Title: Streptomyces coelicolor SCO0923 succinate dehydrogenase

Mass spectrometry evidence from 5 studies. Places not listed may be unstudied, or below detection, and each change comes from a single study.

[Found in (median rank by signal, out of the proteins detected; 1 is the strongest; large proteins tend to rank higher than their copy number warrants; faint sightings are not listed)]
* cultured cells — rank 1100 of 1800 (3 studies, 500 to 1200)

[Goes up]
* Streptomyces coelicolor colonies grown on SFM agar; strain 2H1A vs wild type: 2.2-fold (n=3)
* Streptomyces coelicolor colonies grown on SFM agar; strain 2H1I vs wild type: 7.6-fold (n=3)
* Streptomyces coelicolor colonies grown on SFM agar; strain 8H1B vs wild type: 1.6-fold (n=3)
* Streptomyces coelicolor colonies grown on SFM agar; strain 9H1A vs wild type: 16-fold (n=3)

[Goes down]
* mycelium of Streptomyces coelicolor M1152 from batch fermentations vs mycelium of Streptomyces coelicolor M145 from batch fermentations; M1152 vs M145 at 33 h after inoculation: 1.6-fold (n=3)
* 70S ribosome fractions from wild-type Streptomyces coelicolor A3(2) cells; tetracycline (0.25 µg/ml, 2 h) vs untreated, in wild type: 3.2-fold (n=4)